Title: Glycine max Ferritin (H-1)

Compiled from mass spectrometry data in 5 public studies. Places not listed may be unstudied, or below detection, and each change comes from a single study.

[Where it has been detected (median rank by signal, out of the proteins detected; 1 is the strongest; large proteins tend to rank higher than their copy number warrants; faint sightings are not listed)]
leaf; no. 180 of 4500 (2 studies, 28 to 330)
alternative protein food; no. 220 of 4300 (1 study)
radicle; no. 310 of 3100 (1 study)
root; no. 1300 of 5500 (1 study)